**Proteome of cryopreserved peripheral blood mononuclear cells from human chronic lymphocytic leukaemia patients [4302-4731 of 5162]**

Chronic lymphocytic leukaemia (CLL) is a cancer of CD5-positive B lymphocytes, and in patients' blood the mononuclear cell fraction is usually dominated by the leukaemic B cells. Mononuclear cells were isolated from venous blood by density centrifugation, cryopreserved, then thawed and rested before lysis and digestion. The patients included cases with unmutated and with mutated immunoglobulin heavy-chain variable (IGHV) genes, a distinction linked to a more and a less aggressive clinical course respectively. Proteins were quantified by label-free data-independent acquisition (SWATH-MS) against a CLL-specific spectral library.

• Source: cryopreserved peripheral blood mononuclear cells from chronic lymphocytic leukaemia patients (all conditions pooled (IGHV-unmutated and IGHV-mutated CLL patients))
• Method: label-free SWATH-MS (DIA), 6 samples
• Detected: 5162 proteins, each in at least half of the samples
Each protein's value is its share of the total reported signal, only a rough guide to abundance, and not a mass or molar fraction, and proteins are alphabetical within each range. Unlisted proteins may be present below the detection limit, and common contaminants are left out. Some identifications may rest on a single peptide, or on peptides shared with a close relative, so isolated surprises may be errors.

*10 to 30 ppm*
• CARD16
• CHKA
• GALNT1
• MPV17
• PSME3IP1
• PXN
• TAF9

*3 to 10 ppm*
• ABCD3
• ABHD17B
• ABHD6
• ACSS2
• ACTR6
• ADAM28
• ADISSP
• AGFG2
• AGO3
• AGPAT3
• AKT1S1
• ALG2
• ALG3
• ALKBH5
• ANAPC10
• ANXA3
• AP4B1
• AP4E1
• APOA1
• APOC3
• APOE
• ARHGAP44
• ARMC5
• ARMCX2
• ARRDC1
• ASB1
• ATG9A
• ATOX1
• ATP5IF1
• ATP6V0A2
• AZU1
• B4GALT7
• BAG1
• BCL7C
• BIN3
• BLM
• BMPR2
• BMS1
• BPNT2
• BRCC3
• BRD7
• BRMS1L
• BST1
• BTD
• BUD13
• BUD23
• C2orf49
• CASC3
• CASP2
• CASP4
• CASP6
• CBFA2T3
• CCDC134
• CCDC91
• CCSAP
• CD200
• CD4
• CD46
• CD55
• CD81
• CDC123
• CDKN1B
• CEMIP2
• CHD1
• CHD2
• CIAO2B
• CLEC16A
• CLEC17A
• CLIC3
• CLU
• CMC2
• CMPK2
• CMSS1
• COG8
• COMMD6
• COQ10B
• COX6C
• CP
• CR1
• CREBBP
• CRK
• CROT
• CRYZL1
• CSNK1D
• CTC1
• CTNNA1
• CWC25
• CYB5R4
• CYHR1
• DAGLB
• DCAF11
• DCLK2
• DCLRE1C
• DCP1A
• DCUN1D1
• DDX11
• DDX31
• DDX49
• DDX59
• DGKE
• DGKQ
• DHRS11
• DHRS7B
• DHX34
• DIS3L
• DLG1
• DNAJC5
• DNPH1
• DOHH
• DOK1
• DTD2
• DUS2
• DUS3L
• DUSP12
• DUSP22
• ECHDC2
• EIF2AK4
• EIF4EBP2
• ELOF1
• ELP6
• ENTR1
• EPX
• ERLIN1
• FADD
• FAM120C
• FAM210A
• FAM76B
• FASTKD5
• FCER1G
• FCN1
• FCRL1
• FCRL3
• FES
• FOSB
• FUOM
• FZR1
• GADD45GIP1
• GC
• GCLM
• GDAP1
• GDE1
• GDPGP1
• GEMIN4
• GGA3
• GLIPR2
• GNB1L
• GNL3L
• GOLGA5
• GOLGA7
• GPM6A
• GPR183
• GPT2
• GRAP
• GSK3B
• GTF2H1
• H1-2
• HBG1
• HDAC8
• HEATR6
• HEBP1
• HEXIM1
• HINT3
• HK3
• HMGXB4
• HPSE
• HSBP1
• ICE2
• IDUA
• IFIH1
• IFRD1
• IGHMBP2
• IGHV1-69
• IGKV4-1
• IGLV3-21
• IMPACT
• INPP1
• INPP5K
• IPO9
• IRF2BP2
• ITPKC
• JCHAIN
• JMJD6
• JMJD7
• KANSL1
• KIAA0930
• KICS2
• KIF16B
• KIF5C
• KLC4
• KPNA2
• KRIT1
• KRTCAP2
• LAIR1
• LDB1
• LEF1
• LGALS3
• LMF1
• LRCH1
• LRRC14
• LRRC41
• LRRC57
• LRRC8A
• LSM12
• LUZP1
• LYRM2
• LZTFL1
• MAN1A1
• MAN1B1
• MAP4K5
• MAPRE2
• MARCKSL1
• MARK2
• MAU2
• MCEE
• MCRS1
• MCUB
• MEAF6
• MED11
• MED13
• MED15
• MED8
• MGME1
• MICALL1
• MIF4GD
• MINPP1
• MITD1
• MLST8
• MMGT1
• MORC2
• MOSPD2
• MPC1
• MPC2
• MPP1
• MRFAP1
• MRPL28
• MRPS14
• MRPS18C
• MRPS5
• MRPS9
• MSL2
• MSL3
• MSRA
• MTMR6
• MTRES1
• MUL1
• MYO1D
• NAA30
• NAA40
• NDUFAF5
• NFIC
• NFKBIA
• NFKBIB
• NOC4L
• NRAS
• NSD3
• NSUN6
• NTAN1
• NUMB
• OAT
• OTUD4
• OXLD1
• P2RX1
• P2RY8
• PCGF5
• PCMTD1
• PDE4DIP
• PDLIM7
• PDRG1
• PDSS2
• PEAK1
• PGM3
• PGS1
• PHC2
• PHF12
• PHF8
• PIK3CG
• PIKFYVE
• PIP4K2B
• PIP5K1C
• PLD4
• PLEKHA1
• PNPLA4
• POC1B
• POF1B
• POLA2
• POMP
• PPHLN1
• PPM1K
• PPP2R5B
• PRDM2
• PRIM1
• PRKAB1
• PRKCZ
• PRKD3
• PRKX
• PRXL2B
• PTGS1
• PTMS
• PTPN18
• PTPN9
• PYGM
• PYHIN1
• RAB32
• RAB4A
• RALA
• RBPJ
• RBSN
• RDX
• RETREG2
• RIMOC1
• RIOK1
• RIPOR1
• RLF
• RMND1
• RNF126
• RNF14
• RNF141
• RNF220
• RPL36AL
• RRP8
• RTTN
• RUFY3
• S100A9
• SCAMP1
• SCYL3
• SEC62
• SENP6
• SERPINF2
• SETD3
• SFMBT1
• SFT2D3
• SIKE1
• SIRPA
• SIRT2
• SIRT6
• SLC1A5
• SLC25A10
• SLC25A16
• SLC25A38
• SLC30A5
• SLC30A6
• SLC33A1
• SLC35B3
• SLU7
• SMC2
• SMG8
• SNRPD1
• SNRPD3
• SNTB1
• SNX11
• SOS1
• SOWAHD
• SP140L
• SPG21
• SPINT2
• SRGN
• STX11
• STX3
• SUN1
• TAF10
• TAF6L
• TAF9B
• TBC1D2B
• TBXAS1
• TCAF2
• TCF20
• TCF25
• TCL1A
• TERF1
• THAP12
• THEMIS
• TIFA
• TIGAR
• TIMM8B
• TK2
• TLE4
• TLR7
• TMEM106B
• TMEM165
• TMEM167B
• TMEM65
• TMEM97
• TNFAIP8L1
• TNK2
• TNRC6B
• TOR1B
• TOR3A
• TRAF1
• TRANK1
• TRIM4
• TRIP11
• TSC1
• TTC5
• TTPAL
• UBE2D4
• UBE2R2
• UFM1
• UNC119B
• UNC93B1
• USE1
• USP16
• UXS1
• VAMP3
• VAMP4
• VEZT
• VPS13A
• VPS41
• VPS52
• VWF
• YIF1A
• ZBED1
• ZBTB33
• ZBTB4
• ZC3H6
• ZC3H7B
• ZCCHC10
• ZCCHC3
• ZFC3H1
• ZNF24
• ZNF428
• ZNF451
• ZNF609
• ZSCAN26